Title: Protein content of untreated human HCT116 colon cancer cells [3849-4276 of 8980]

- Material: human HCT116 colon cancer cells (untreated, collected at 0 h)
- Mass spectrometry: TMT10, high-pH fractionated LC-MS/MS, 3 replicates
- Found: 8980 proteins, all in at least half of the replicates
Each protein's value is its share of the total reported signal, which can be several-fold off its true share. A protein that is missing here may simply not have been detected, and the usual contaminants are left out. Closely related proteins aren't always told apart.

3849. GAMT (Guanidinoacetate N-methyltransferase)  37 ppm
3850. ELP6 (Elongator complex protein 6)  37 ppm
3851. CRELD2 (Protein disulfide isomerase CRELD2)  37 ppm
3852. WRN (Bifunctional 3'-5' exonuclease/ATP-dependent helicase WRN)  37 ppm
3853. PTER (N-acetyltaurine hydrolase)  37 ppm
3854. ZMYM1 (Zinc finger MYM-type protein 1)  37 ppm
3855. VEZF1 (Vascular endothelial zinc finger 1)  37 ppm
3856. METTL2B (tRNA N(3)-cytidine methyltransferase METTL2B)  37 ppm
3857. MRM1 (rRNA methyltransferase 1, mitochondrial)  37 ppm
3858. SNX7 (Sorting nexin-7)  37 ppm
3859. ABCC2 (ATP-binding cassette sub-family C member 2)  37 ppm
3860. PDZD8 (PDZ domain-containing protein 8)  37 ppm
3861. SLC7A11 (Cystine/glutamate transporter)  37 ppm
3862. MRPL20 (Large ribosomal subunit protein bL20m)  37 ppm
3863. PRAG1 (Inactive tyrosine-protein kinase PRAG1)  37 ppm
3864. NDUFB3 (NADH dehydrogenase [ubiquinone] 1 beta subcomplex subunit 3)  37 ppm
3865. BABAM1 (BRISC and BRCA1-A complex member 1)  37 ppm
3866. MNAT1 (CDK-activating kinase assembly factor MAT1)  37 ppm
3867. ABI2 (Abl interactor 2)  37 ppm
3868. COL4A2 (Collagen alpha-2(IV) chain)  37 ppm
3869. SPIN2B/SPIN2A (Spindlin-2B)  37 ppm
3870. APTX (Aprataxin)  37 ppm
3871. SLC25A20 (Mitochondrial carnitine/acylcarnitine carrier protein)  37 ppm
3872. PACS1 (Phosphofurin acidic cluster sorting protein 1)  37 ppm
3873. DNAJC21 (DnaJ homolog subfamily C member 21)  37 ppm
3874. ACAA1 (3-ketoacyl-CoA thiolase, peroxisomal)  37 ppm
3875. VPS41 (Vacuolar protein sorting-associated protein 41 homolog)  37 ppm
3876. PDLIM4 (PDZ and LIM domain protein 4)  37 ppm
3877. PDE7A (High affinity 3',5'-cyclic-AMP phosphodiesterase 7A)  37 ppm
3878. SPDL1 (Protein Spindly)  37 ppm
3879. SCD (Stearoyl-CoA desaturase)  37 ppm
3880. TAP2 (Antigen peptide transporter 2)  37 ppm
3881. PIGK (GPI-anchor transamidase)  37 ppm
3882. SRCAP (Helicase SRCAP)  37 ppm
3883. ARB2A (Cotranscriptional regulator ARB2A)  37 ppm
3884. UPF3B (Regulator of nonsense transcripts 3B)  37 ppm
3885. RABEPK (Rab9 effector protein with kelch motifs)  37 ppm
3886. CLPTM1L (Lipid scramblase CLPTM1L)  37 ppm
3887. LAMP2 (Lysosome-associated membrane glycoprotein 2)  36 ppm
3888. GNG12 (Guanine nucleotide-binding protein G(I)/G(S)/G(O) subunit gamma-12)  36 ppm
3889. CCDC93 (Coiled-coil domain-containing protein 93)  36 ppm
3890. ORC1 (Origin recognition complex subunit 1)  36 ppm
3891. TRAPPC9 (Trafficking protein particle complex subunit 9)  36 ppm
3892. HDHD2 (Haloacid dehalogenase-like hydrolase domain-containing protein 2)  36 ppm
3893. SAMD4B (Protein Smaug homolog 2)  36 ppm
3894. HLA-DRA (HLA class II histocompatibility antigen, DR alpha chain)  36 ppm
3895. KDSR (3-ketodihydrosphingosine reductase)  36 ppm
3896. PAPOLG (Poly(A) polymerase gamma)  36 ppm
3897. BCS1L (Mitochondrial chaperone BCS1)  36 ppm
3898. DHX34 (Probable ATP-dependent RNA helicase DHX34)  36 ppm
3899. FNBP1 (Formin-binding protein 1)  36 ppm
3900. SPRYD4 (SPRY domain-containing protein 4)  36 ppm
3901. RPS6KA5 (Ribosomal protein S6 kinase alpha-5)  36 ppm
3902. GNB1 (Guanine nucleotide-binding protein G(I)/G(S)/G(T) subunit beta-1)  36 ppm
3903. ZCRB1 (Zinc finger CCHC-type and RNA-binding motif-containing protein 1)  36 ppm
3904. CRYBG3 (Very large A-kinase anchor protein)  36 ppm
3905. ALKBH5 (RNA demethylase ALKBH5)  36 ppm
3906. RNF123 (E3 ubiquitin-protein ligase RNF123)  36 ppm
3907. PREB (Guanine nucleotide-exchange factor SEC12)  36 ppm
3908. PARPBP (PCNA-interacting partner)  36 ppm
3909. PVR (Poliovirus receptor)  36 ppm
3910. ARHGEF18 (Rho guanine nucleotide exchange factor 18)  36 ppm
3911. MAVS (Mitochondrial antiviral-signaling protein)  36 ppm
3912. ITGA5 (Integrin alpha-5)  36 ppm
3913. FLOT2 (Flotillin-2)  36 ppm
3914. SLC5A3 (Sodium/myo-inositol cotransporter)  36 ppm
3915. HEXIM1 (Protein HEXIM1)  36 ppm
3916. GTPBP1 (GTP-binding protein 1)  36 ppm
3917. GOLPH3L (Golgi phosphoprotein 3-like)  36 ppm
3918. TYW1/TYW1B (S-adenosyl-L-methionine-dependent tRNA 4-demethylwyosine synthase TYW1)  36 ppm
3919. CCND1 (G1/S-specific cyclin-D1)  36 ppm
3920. WWP2 (NEDD4-like E3 ubiquitin-protein ligase WWP2)  36 ppm
3921. RB1CC1 (RB1-inducible coiled-coil protein 1)  36 ppm
3922. TRMT13 (tRNA:m(4)X modification enzyme TRM13 homolog)  36 ppm
3923. MRC2 (C-type mannose receptor 2)  36 ppm
3924. ZNF281 (Zinc finger protein 281)  36 ppm
3925. MAP2 (Microtubule-associated protein 2)  36 ppm
3926. QRSL1 (Glutamyl-tRNA(Gln) amidotransferase subunit A, mitochondrial)  36 ppm
3927. HGH1 (Protein HGH1 homolog)  36 ppm
3928. IFT81 (Intraflagellar transport protein 81 homolog)  36 ppm
3929. DTL (Denticleless protein homolog)  36 ppm
3930. POLR3F (DNA-directed RNA polymerase III subunit RPC6)  36 ppm
3931. GEMIN8 (Gem-associated protein 8)  36 ppm
3932. FTSJ1 (tRNA (cytidine(32)/guanosine(34)-2'-O)-methyltransferase)  36 ppm
3933. TACC2 (Transforming acidic coiled-coil-containing protein 2)  36 ppm
3934. DOHH (Deoxyhypusine hydroxylase)  36 ppm
3935. NUDT15 (Nucleotide triphosphate diphosphatase NUDT15)  36 ppm
3936. RPP14 (Ribonuclease P protein subunit p14)  36 ppm
3937. DNTTIP1 (Deoxynucleotidyltransferase terminal-interacting protein 1)  36 ppm
3938. TXNL4A (Thioredoxin-like protein 4A)  36 ppm
3939. FKBP7 (Peptidyl-prolyl cis-trans isomerase FKBP7)  36 ppm
3940. PDRG1 (p53 and DNA damage-regulated protein 1)  36 ppm
3941. MIB1 (E3 ubiquitin-protein ligase MIB1)  36 ppm
3942. SLC27A2 (Long-chain fatty acid transport protein 2)  35 ppm
3943. BAP1 (Ubiquitin carboxyl-terminal hydrolase BAP1)  35 ppm
3944. MRPL28 (Large ribosomal subunit protein bL28m)  35 ppm
3945. ABCB7 (Iron-sulfur clusters transporter ABCB7, mitochondrial)  35 ppm
3946. FAM169A (Soluble lamin-associated protein of 75 kDa)  35 ppm
3947. WBP4 (WW domain-binding protein 4)  35 ppm
3948. CHID1 (Chitinase domain-containing protein 1)  35 ppm
3949. DPH2 (2-(3-amino-3-carboxypropyl)histidine synthase subunit 2)  35 ppm
3950. PIP4K2A (Phosphatidylinositol 5-phosphate 4-kinase type-2 alpha)  35 ppm
3951. METTL16 (RNA N(6)-adenosine-methyltransferase METTL16)  35 ppm
3952. CBX4 (E3 SUMO-protein ligase CBX4)  35 ppm
3953. USP33 (Ubiquitin carboxyl-terminal hydrolase 33)  35 ppm
3954. LAMB3 (Laminin subunit beta-3)  35 ppm
3955. SSH1 (Protein phosphatase Slingshot homolog 1)  35 ppm
3956. RFK (Riboflavin kinase)  35 ppm
3957. CDH1 (Cadherin-1)  35 ppm
3958. ERAL1 (GTPase Era, mitochondrial)  35 ppm
3959. ABRAXAS2 (BRISC complex subunit Abraxas 2)  35 ppm
3960. ETV3 (ETS translocation variant 3)  35 ppm
3961. RAD51 (DNA repair protein RAD51 homolog 1)  35 ppm
3962. NR2C2AP (Nuclear receptor 2C2-associated protein)  35 ppm
3963. RPS6KA4 (Ribosomal protein S6 kinase alpha-4)  35 ppm
3964. SERPINB8 (Serpin B8)  35 ppm
3965. NME7 (Nucleoside diphosphate kinase homolog 7)  35 ppm
3966. EXOSC4 (Exosome complex component RRP41)  35 ppm
3967. TBP/TBPL2 (TATA-box-binding protein)  35 ppm
3968. ITPA (Inosine triphosphate pyrophosphatase)  35 ppm
3969. LTN1 (E3 ubiquitin-protein ligase listerin)  35 ppm
3970. SIRT5 (NAD-dependent protein deacylase sirtuin-5, mitochondrial)  35 ppm
3971. TUBB6 (Tubulin beta-6 chain)  35 ppm
3972. MRPL43 (Large ribosomal subunit protein mL43)  35 ppm
3973. RBBP9 (Serine hydrolase RBBP9)  35 ppm
3974. SNCG (Gamma-synuclein)  35 ppm
3975. C5orf22 (UPF0489 protein C5orf22)  35 ppm
3976. ANAPC4 (Anaphase-promoting complex subunit 4)  35 ppm
3977. ARF4 (ADP-ribosylation factor 4)  35 ppm
3978. MSH3 (DNA mismatch repair protein Msh3)  35 ppm
3979. COQ6 (Ubiquinone biosynthesis monooxygenase COQ6, mitochondrial)  35 ppm
3980. NAB2 (NGFI-A-binding protein 2)  35 ppm
3981. FAM111A (Serine protease FAM111A)  35 ppm
3982. PTPN6 (Tyrosine-protein phosphatase non-receptor type 6)  35 ppm
3983. MCCC1 (Methylcrotonoyl-CoA carboxylase subunit alpha, mitochondrial)  35 ppm
3984. TCF12 (Transcription factor 12)  35 ppm
3985. DGCR8 (Microprocessor complex subunit DGCR8)  35 ppm
3986. MCUR1 (Mitochondrial calcium uniporter regulator 1)  35 ppm
3987. ZNF280C (Zinc finger protein 280C)  35 ppm
3988. CORO2A (Coronin-2A)  35 ppm
3989. ALDH5A1 (Succinate-semialdehyde dehydrogenase, mitochondrial)  35 ppm
3990. PDCL (Phosducin-like protein)  35 ppm
3991. CANT1 (Soluble calcium-activated nucleotidase 1)  35 ppm
3992. ARF5 (ADP-ribosylation factor 5)  35 ppm
3993. ARFGAP3 (ADP-ribosylation factor GTPase-activating protein 3)  35 ppm
3994. LSM14B (Protein LSM14 homolog B)  35 ppm
3995. LRRC8A (Volume-regulated anion channel subunit LRRC8A)  35 ppm
3996. STXBP4 (Syntaxin-binding protein 4)  35 ppm
3997. METTL5 (rRNA N(6)-adenosine-methyltransferase METTL5)  35 ppm
3998. EPN2 (Epsin-2)  35 ppm
3999. TLK2 (Serine/threonine-protein kinase tousled-like 2)  35 ppm
4000. PEX1 (Peroxisomal ATPase PEX1)  35 ppm
4001. ABHD12 (Lysophosphatidylserine lipase ABHD12)  35 ppm
4002. GHITM (Growth hormone-inducible transmembrane protein)  35 ppm
4003. GID8 (Glucose-induced degradation protein 8 homolog)  35 ppm
4004. SRPK2 (SRSF protein kinase 2)  35 ppm
4005. UNK (RING finger protein unkempt homolog)  35 ppm
4006. SLC35B2 (Adenosine 3'-phospho 5'-phosphosulfate transporter 1)  34 ppm
4007. QTRT1 (Queuine tRNA-ribosyltransferase catalytic subunit 1)  34 ppm
4008. UGGT2 (UDP-glucose:glycoprotein glucosyltransferase 2)  34 ppm
4009. ITPK1 (Inositol-tetrakisphosphate 1-kinase)  34 ppm
4010. CAMK2G (Calcium/calmodulin-dependent protein kinase type II subunit gamma)  34 ppm
4011. TDRD3 (Tudor domain-containing protein 3)  34 ppm
4012. TONSL (Tonsoku-like protein)  34 ppm
4013. ADPGK (ADP-dependent glucokinase)  34 ppm
4014. FRAS1 (Extracellular matrix organizing protein FRAS1)  34 ppm
4015. RGPD5 (RANBP2-like and GRIP domain-containing protein 5/6)  34 ppm
4016. LYSMD2 (LysM and putative peptidoglycan-binding domain-containing protein 2)  34 ppm
4017. TOR1B (Torsin-1B)  34 ppm
4018. FXN (Frataxin, mitochondrial)  34 ppm
4019. NSD3 (Histone-lysine N-methyltransferase NSD3)  34 ppm
4020. CIBAR1 (CBY1-interacting BAR domain-containing protein 1)  34 ppm
4021. SURF4 (Surfeit locus protein 4)  34 ppm
4022. FOXK2 (Forkhead box protein K2)  34 ppm
4023. M6PR (Cation-dependent mannose-6-phosphate receptor)  34 ppm
4024. GPR108 (Protein GPR108)  34 ppm
4025. COQ9 (Ubiquinone biosynthesis protein COQ9, mitochondrial)  34 ppm
4026. ANKS1A (Ankyrin repeat and SAM domain-containing protein 1A)  34 ppm
4027. KDM5C (Lysine-specific demethylase 5C)  34 ppm
4028. LSS (Lanosterol synthase)  34 ppm
4029. ADAM17 (Disintegrin and metalloproteinase domain-containing protein 17)  34 ppm
4030. COG8 (Conserved oligomeric Golgi complex subunit 8)  34 ppm
4031. AGAP3 (Arf-GAP with GTPase, ANK repeat and PH domain-containing protein 3)  34 ppm
4032. KHDC4 (KH homology domain-containing protein 4)  34 ppm
4033. SLFN5 (Schlafen family member 5)  34 ppm
4034. COQ8A (Atypical kinase COQ8A, mitochondrial)  34 ppm
4035. CYBA (Cytochrome b-245 light chain)  34 ppm
4036. ESPN (Espin)  34 ppm
4037. PON2 (Serum paraoxonase/arylesterase 2)  34 ppm
4038. MED13L (Mediator of RNA polymerase II transcription subunit 13-like)  34 ppm
4039. RARS2 (Probable arginine--tRNA ligase, mitochondrial)  34 ppm
4040. MPI (Mannose-6-phosphate isomerase)  34 ppm
4041. NEDD4 (E3 ubiquitin-protein ligase NEDD4)  34 ppm
4042. PCBD1 (Pterin-4-alpha-carbinolamine dehydratase)  34 ppm
4043. EYA3 (Protein phosphatase EYA3)  34 ppm
4044. NSMCE3 (Non-structural maintenance of chromosomes element 3 homolog)  34 ppm
4045. DUSP4 (Dual specificity protein phosphatase 4)  34 ppm
4046. LDAH (Lipid droplet-associated hydrolase)  34 ppm
4047. ZNF724/ZNF98 (Zinc finger protein 724)  34 ppm
4048. C2CD5 (C2 domain-containing protein 5)  34 ppm
4049. EOGT (EGF domain-specific O-linked N-acetylglucosamine transferase)  34 ppm
4050. TMEM201 (Transmembrane protein 201)  34 ppm
4051. RPAP2 (Putative RNA polymerase II subunit B1 CTD phosphatase RPAP2)  34 ppm
4052. ARHGEF11 (Rho guanine nucleotide exchange factor 11)  34 ppm
4053. WIPF2 (WAS/WASL-interacting protein family member 2)  34 ppm
4054. ARL14EP (ARL14 effector protein)  34 ppm
4055. C11orf68 (UPF0696 protein C11orf68)  34 ppm
4056. MYD88 (Myeloid differentiation primary response protein MyD88)  34 ppm
4057. CISD3 (CDGSH iron-sulfur domain-containing protein 3, mitochondrial)  34 ppm
4058. KYNU (Kynureninase)  34 ppm
4059. KAT2A (Histone acetyltransferase KAT2A)  34 ppm
4060. TXN2 (Thioredoxin, mitochondrial)  34 ppm
4061. MRPS10 (Small ribosomal subunit protein uS10m)  34 ppm
4062. OFD1 (Centriole and centriolar satellite protein OFD1)  34 ppm
4063. MRPL30 (Large ribosomal subunit protein uL30m)  34 ppm
4064. MTMR14 (Phosphatidylinositol-3,5-bisphosphate 3-phosphatase MTMR14)  34 ppm
4065. METTL1 (tRNA (guanine-N(7)-)-methyltransferase)  33 ppm
4066. NDUFB9 (NADH dehydrogenase [ubiquinone] 1 beta subcomplex subunit 9)  33 ppm
4067. TPP1 (Tripeptidyl-peptidase 1)  33 ppm
4068. GPR107 (Protein GPR107)  33 ppm
4069. NFIC (Nuclear factor 1 C-type)  33 ppm
4070. SELENOF (Selenoprotein F)  33 ppm
4071. PLEK2 (Pleckstrin-2)  33 ppm
4072. APPL2 (DCC-interacting protein 13-beta)  33 ppm
4073. BIRC5 (Baculoviral IAP repeat-containing protein 5)  33 ppm
4074. CHM (Rab proteins geranylgeranyltransferase component A 1)  33 ppm
4075. RBMX2 (RNA-binding motif protein, X-linked 2)  33 ppm
4076. RPE (Ribulose-phosphate 3-epimerase)  33 ppm
4077. NT5DC3 (5'-nucleotidase domain-containing protein 3)  33 ppm
4078. CNOT4 (CCR4-NOT transcription complex subunit 4)  33 ppm
4079. RHOC (Rho-related GTP-binding protein RhoC)  33 ppm
4080. ELP4 (Elongator complex protein 4)  33 ppm
4081. RALGAPB (Ral GTPase-activating protein subunit beta)  33 ppm
4082. ANKRD50 (Ankyrin repeat domain-containing protein 50)  33 ppm
4083. GFER (FAD-linked sulfhydryl oxidase ALR)  33 ppm
4084. MRPL16 (Large ribosomal subunit protein uL16m)  33 ppm
4085. NHP2 (H/ACA ribonucleoprotein complex subunit 2)  33 ppm
4086. LAMA4 (Laminin subunit alpha-4)  33 ppm
4087. DLGAP4 (Disks large-associated protein 4)  33 ppm
4088. CENPE (Centromere-associated protein E)  33 ppm
4089. EPHX2 (Bifunctional epoxide hydrolase 2)  33 ppm
4090. TAMM41 (Phosphatidate cytidylyltransferase, mitochondrial)  33 ppm
4091. NDUFAF7 (Protein arginine methyltransferase NDUFAF7, mitochondrial)  33 ppm
4092. RRAS (Ras-related protein R-Ras)  33 ppm
4093. ATPAF1 (ATP synthase mitochondrial F1 complex assembly factor 1)  33 ppm
4094. CUEDC2 (CUE domain-containing protein 2)  33 ppm
4095. RPP40 (Ribonuclease P protein subunit p40)  33 ppm
4096. TMEM131 (Transmembrane protein 131)  33 ppm
4097. PAAT (ATPase PAAT)  33 ppm
4098. OXSM (3-oxoacyl-[acyl-carrier-protein] synthase, mitochondrial)  33 ppm
4099. RBM45 (RNA-binding protein 45)  33 ppm
4100. MRPL52 (Large ribosomal subunit protein mL52)  33 ppm
4101. ANK3 (Ankyrin-3)  33 ppm
4102. ADD3 (Gamma-adducin)  33 ppm
4103. SMG6 (Telomerase-binding protein EST1A)  33 ppm
4104. LPIN2 (Phosphatidate phosphatase LPIN2)  33 ppm
4105. TDRD7 (Tudor domain-containing protein 7)  33 ppm
4106. CCDC22 (Coiled-coil domain-containing protein 22)  33 ppm
4107. IQSEC1 (IQ motif and SEC7 domain-containing protein 1)  33 ppm
4108. VPS35L (VPS35 endosomal protein-sorting factor-like)  33 ppm
4109. PEF1 (Peflin)  33 ppm
4110. SAR1B (Small COPII coat GTPase SAR1B)  33 ppm
4111. TRAM1 (Translocating chain-associated membrane protein 1)  33 ppm
4112. GRPEL2 (GrpE protein homolog 2, mitochondrial)  33 ppm
4113. CARS2 (Probable cysteine--tRNA ligase, mitochondrial)  33 ppm
4114. HERC5 (E3 ISG15--protein ligase HERC5)  33 ppm
4115. ARHGAP4 (Rho GTPase-activating protein 4)  33 ppm
4116. ANP32E (Acidic leucine-rich nuclear phosphoprotein 32 family member E)  33 ppm
4117. LRRC57 (Leucine-rich repeat-containing protein 57)  33 ppm
4118. BDH1 (D-beta-hydroxybutyrate dehydrogenase, mitochondrial)  33 ppm
4119. SLC20A1 (Sodium-dependent phosphate transporter 1)  33 ppm
4120. PI4KB (Phosphatidylinositol 4-kinase beta)  33 ppm
4121. TOR1A (Torsin-1A)  33 ppm
4122. SCO1 (Protein SCO1 homolog, mitochondrial)  33 ppm
4123. KPNA4 (Importin subunit alpha-3)  33 ppm
4124. AURKA (Aurora kinase A)  33 ppm
4125. CEP85 (Centrosomal protein of 85 kDa)  33 ppm
4126. TRAPPC11 (Trafficking protein particle complex subunit 11)  33 ppm
4127. NT5C (5'(3')-deoxyribonucleotidase, cytosolic type)  32 ppm
4128. WDFY1 (WD repeat and FYVE domain-containing protein 1)  32 ppm
4129. CLSTN1 (Calsyntenin-1)  32 ppm
4130. SLFN11 (Schlafen family member 11)  32 ppm
4131. MECR (Enoyl-[acyl-carrier-protein] reductase, mitochondrial)  32 ppm
4132. SRA1 (Steroid receptor RNA activator 1)  32 ppm
4133. CASP3 (Caspase-3)  32 ppm
4134. BID (BH3-interacting domain death agonist)  32 ppm
4135. CRYBG1 (Beta/gamma crystallin domain-containing protein 1)  32 ppm
4136. GLTP (Glycolipid transfer protein)  32 ppm
4137. POMK (Protein O-mannose kinase)  32 ppm
4138. SCO2 (Protein SCO2 homolog, mitochondrial)  32 ppm
4139. DOCK4 (Dedicator of cytokinesis protein 4)  32 ppm
4140. PLEKHO2 (Pleckstrin homology domain-containing family O member 2)  32 ppm
4141. HDAC3 (Histone deacetylase 3)  32 ppm
4142. MRPL23 (Large ribosomal subunit protein uL23m)  32 ppm
4143. SLC25A15 (Mitochondrial ornithine transporter 1)  32 ppm
4144. GSDMD (Gasdermin-D)  32 ppm
4145. ARHGEF5 (Rho guanine nucleotide exchange factor 5)  32 ppm
4146. SLC30A9 (Proton-coupled zinc antiporter SLC30A9, mitochondrial)  32 ppm
4147. NDUFA11 (NADH dehydrogenase [ubiquinone] 1 alpha subcomplex subunit 11)  32 ppm
4148. PHLDB1 (Pleckstrin homology-like domain family B member 1)  32 ppm
4149. MAP1LC3B/MAP1LC3B2 (Microtubule-associated protein 1 light chain 3 beta)  32 ppm
4150. CALM3/CALM2/CALM1 (Calmodulin-3)  32 ppm
4151. NNMT (Nicotinamide N-methyltransferase)  32 ppm
4152. KITLG (Kit ligand)  32 ppm
4153. EMC2 (ER membrane protein complex subunit 2)  32 ppm
4154. EXT2 (Exostosin-2)  32 ppm
4155. FAM20B (Glycosaminoglycan xylosylkinase)  32 ppm
4156. PURB (Transcriptional regulator protein Pur-beta)  32 ppm
4157. YTHDF1 (YTH domain-containing family protein 1)  32 ppm
4158. SDSL (Serine dehydratase-like)  32 ppm
4159. CXXC1 (CXXC-type zinc finger protein 1)  32 ppm
4160. TAF9 (Transcription initiation factor TFIID subunit 9)  32 ppm
4161. ARL2BP (ADP-ribosylation factor-like protein 2-binding protein)  32 ppm
4162. MYO5B (Unconventional myosin-Vb)  32 ppm
4163. CASKIN2 (Caskin-2)  32 ppm
4164. FEM1B (Protein fem-1 homolog B)  32 ppm
4165. RTN1 (Reticulon-1)  32 ppm
4166. INTS5 (Integrator complex subunit 5)  32 ppm
4167. SMARCA2 (SWI/SNF-related matrix-associated actin-dependent regulator of chromatin subfamily A member 2)  32 ppm
4168. SORL1 (Sortilin-related receptor)  32 ppm
4169. MAP3K20 (Mitogen-activated protein kinase kinase kinase 20)  32 ppm
4170. NDUFB6 (NADH dehydrogenase [ubiquinone] 1 beta subcomplex subunit 6)  32 ppm
4171. MTO1 (5-taurinomethyluridine-[tRNA] synthase subunit MTO1, mitochondrial)  32 ppm
4172. COX20 (Cytochrome c oxidase assembly protein COX20, mitochondrial)  32 ppm
4173. CMTR2 (Cap-specific mRNA (nucleoside-2'-O-)-methyltransferase 2)  32 ppm
4174. NFRKB (Nuclear factor related to kappa-B-binding protein)  32 ppm
4175. RBMS1 (RNA-binding motif, single-stranded-interacting protein 1)  32 ppm
4176. VPS26B (Vacuolar protein sorting-associated protein 26B)  32 ppm
4177. MDK (Midkine)  32 ppm
4178. MAGI1 (Membrane-associated guanylate kinase, WW and PDZ domain-containing protein 1)  32 ppm
4179. UROD (Uroporphyrinogen decarboxylase)  32 ppm
4180. NOPCHAP1 (NOP protein chaperone 1)  32 ppm
4181. WDR45B (WD repeat domain phosphoinositide-interacting protein 3)  32 ppm
4182. ASAH1 (Acid ceramidase)  32 ppm
4183. SHC1 (SHC-transforming protein 1)  32 ppm
4184. GDF15 (Growth/differentiation factor 15)  32 ppm
4185. CRACR2A (EF-hand calcium-binding domain-containing protein 4B)  32 ppm
4186. FSD1 (Fibronectin type III and SPRY domain-containing protein 1)  32 ppm
4187. APAF1 (Apoptotic protease-activating factor 1)  32 ppm
4188. CIAO1 (Probable cytosolic iron-sulfur protein assembly protein CIAO1)  32 ppm
4189. MRPL14 (Large ribosomal subunit protein uL14m)  32 ppm
4190. PDXK (Pyridoxal kinase)  32 ppm
4191. BPHL (Serine hydrolase BPHL)  32 ppm
4192. CUTC (Copper homeostasis protein cutC homolog)  32 ppm
4193. TSEN2 (tRNA-splicing endonuclease subunit Sen2)  32 ppm
4194. TRAPPC2L (Trafficking protein particle complex subunit 2-like protein)  32 ppm
4195. GDAP2 (Ganglioside-induced differentiation-associated protein 2)  32 ppm
4196. POGLUT2 (Protein O-glucosyltransferase 2)  32 ppm
4197. CLN5 (Bis(monoacylglycero)phosphate synthase CLN5)  32 ppm
4198. THNSL1 (Threonine synthase-like 1)  32 ppm
4199. MEN1 (Menin)  32 ppm
4200. COX15 (Heme A synthase COX15)  31 ppm
4201. HOXB8 (Homeobox protein Hox-B8)  31 ppm
4202. ASRGL1 (Isoaspartyl peptidase/L-asparaginase)  31 ppm
4203. IRS2 (Insulin receptor substrate 2)  31 ppm
4204. ATP11B (Phospholipid-transporting ATPase IF)  31 ppm
4205. HAGH (Hydroxyacylglutathione hydrolase, mitochondrial)  31 ppm
4206. HAUS3 (HAUS augmin-like complex subunit 3)  31 ppm
4207. CNOT11 (CCR4-NOT transcription complex subunit 11)  31 ppm
4208. HIKESHI (Protein Hikeshi)  31 ppm
4209. RPL22 (Large ribosomal subunit protein eL22)  31 ppm
4210. APLP2 (Amyloid beta precursor like protein 2)  31 ppm
4211. VARS2 (Valine--tRNA ligase, mitochondrial)  31 ppm
4212. COL6A1 (Collagen alpha-1(VI) chain)  31 ppm
4213. SAFB2 (Scaffold attachment factor B2)  31 ppm
4214. ZNF280D (Zinc finger protein 280D)  31 ppm
4215. FBXO2 (F-box only protein 2)  31 ppm
4216. COMMD4 (COMM domain-containing protein 4)  31 ppm
4217. ZBTB11 (Zinc finger and BTB domain-containing protein 11)  31 ppm
4218. PLBD2 (Putative phospholipase B-like 2)  31 ppm
4219. RNF25 (E3 ubiquitin-protein ligase RNF25)  31 ppm
4220. HAUS5 (HAUS augmin-like complex subunit 5)  31 ppm
4221. CSTF2T (Cleavage stimulation factor subunit 2 tau variant)  31 ppm
4222. RFT1 (Man(5)GlcNAc(2)-PP-dolichol translocation protein RFT1)  31 ppm
4223. GNAI3 (Guanine nucleotide-binding protein G(i) subunit alpha-3)  31 ppm
4224. PALS1 (Protein PALS1)  31 ppm
4225. FNBP1L (Formin-binding protein 1-like)  31 ppm
4226. SETD1A (Histone-lysine N-methyltransferase SETD1A)  31 ppm
4227. POFUT2 (GDP-fucose protein O-fucosyltransferase 2)  31 ppm
4228. NSMCE2 (E3 SUMO-protein ligase NSE2)  31 ppm
4229. FIBP (Acidic fibroblast growth factor intracellular-binding protein)  31 ppm
4230. NMRAL1 (NmrA-like family domain-containing protein 1)  31 ppm
4231. GGA2 (ADP-ribosylation factor-binding protein GGA2)  31 ppm
4232. NDUFS8 (NADH dehydrogenase [ubiquinone] iron-sulfur protein 8, mitochondrial)  31 ppm
4233. RPLP1 (Large ribosomal subunit protein P1)  31 ppm
4234. MRPL50 (Large ribosomal subunit protein mL50)  31 ppm
4235. ARPP19 (cAMP-regulated phosphoprotein 19)  31 ppm
4236. CAVIN3 (Caveolae-associated protein 3)  31 ppm
4237. GPALPP1 (GPALPP motifs-containing protein 1)  31 ppm
4238. RNASET2 (Ribonuclease T2)  31 ppm
4239. GOLGA7 (Golgin subfamily A member 7)  30 ppm
4240. EXPH5 (Exophilin-5)  30 ppm
4241. ZWINT (Outer kinetochore KNL1 complex subunit ZWINT)  30 ppm
4242. GTF2H2 (General transcription factor IIH subunit 2)  30 ppm
4243. ATP6V1F (V-type proton ATPase subunit F)  30 ppm
4244. NDUFA13 (NADH dehydrogenase [ubiquinone] 1 alpha subcomplex subunit 13)  30 ppm
4245. SASS6 (Spindle assembly abnormal protein 6 homolog)  30 ppm
4246. KCTD15 (BTB/POZ domain-containing protein KCTD15)  30 ppm
4247. CDC42BPG (Serine/threonine-protein kinase MRCK gamma)  30 ppm
4248. PEX5 (Peroxisomal targeting signal 1 receptor)  30 ppm
4249. NOVA2/NOVA1 (RNA-binding protein Nova-2)  30 ppm
4250. ANKZF1 (tRNA endonuclease ANKZF1)  30 ppm
4251. VTI1A (Vesicle transport through interaction with t-SNAREs homolog 1A)  30 ppm
4252. LIMK2 (LIM domain kinase 2)  30 ppm
4253. SSR1 (Translocon-associated protein subunit alpha)  30 ppm
4254. DNASE2 (Deoxyribonuclease-2-alpha)  30 ppm
4255. CIZ1 (Cip1-interacting zinc finger protein)  30 ppm
4256. KATNA1 (Katanin p60 ATPase-containing subunit A1)  30 ppm
4257. TST (Thiosulfate sulfurtransferase)  30 ppm
4258. MAP1A (Microtubule-associated protein 1A)  30 ppm
4259. PDGFRB (Platelet-derived growth factor receptor beta)  30 ppm
4260. NTPCR (Cancer-related nucleoside-triphosphatase)  30 ppm
4261. VTI1B (Vesicle transport through interaction with t-SNAREs homolog 1B)  30 ppm
4262. GDAP1 (Ganglioside-induced differentiation-associated protein 1)  30 ppm
4263. TBC1D2 (TBC1 domain family member 2A)  30 ppm
4264. DDRGK1 (DDRGK domain-containing protein 1)  30 ppm
4265. CDC42EP4 (Cdc42 effector protein 4)  30 ppm
4266. EDEM3 (ER degradation-enhancing alpha-mannosidase-like protein 3)  30 ppm
4267. TRIM9 (E3 ubiquitin-protein ligase TRIM9)  30 ppm
4268. PFKFB2 (6-phosphofructo-2-kinase/fructose-2,6-bisphosphatase 2)  30 ppm
4269. CXorf38 (Uncharacterized protein CXorf38)  30 ppm
4270. SORBS3 (Vinexin)  30 ppm
4271. LLPH (Protein LLP homolog)  30 ppm
4272. SHOC2 (Leucine-rich repeat protein SHOC-2)  30 ppm
4273. PREX1 (Phosphatidylinositol 3,4,5-trisphosphate-dependent Rac exchanger 1 protein)  30 ppm
4274. ZFAND5 (AN1-type zinc finger protein 5)  30 ppm
4275. DMAC2 (Distal membrane-arm assembly complex protein 2)  30 ppm
4276. AP1S1 (AP-1 complex subunit sigma-1A)  30 ppm